Danio rerio oxnad1 (Oxidoreductase NAD-binding domain-containing protein 1)

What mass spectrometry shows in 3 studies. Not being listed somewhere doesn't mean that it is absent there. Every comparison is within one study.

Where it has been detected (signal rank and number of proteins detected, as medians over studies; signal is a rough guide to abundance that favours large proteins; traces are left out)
  ventricle  no. 3000 of 5000 (1 study)
  embryo  no. 3800 of 7700 (1 study)

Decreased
  zebrafish PAC2 embryonic cell line cultured cells | day 14 (stationary phase) vs day 8 (exponential phase) | 2x (n=4)
  zebrafish PAC2 embryonic cell line cultured cells | day 18 (early stationary phase) vs day 7 (mid-exponential phase) | 3x (n=3)